**NCU03263 (Transmembrane protein), Neurospora crassa [Q7SEG5]**

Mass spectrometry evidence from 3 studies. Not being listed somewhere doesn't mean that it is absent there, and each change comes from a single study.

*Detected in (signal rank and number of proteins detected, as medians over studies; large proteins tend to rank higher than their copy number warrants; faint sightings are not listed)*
• cultured cells	no. 520 of 3200 (2 studies, 400 to 650)
• mycelium	no. 640 of 3600 (1 study)
• conidia	no. 1200 of 3600 (1 study)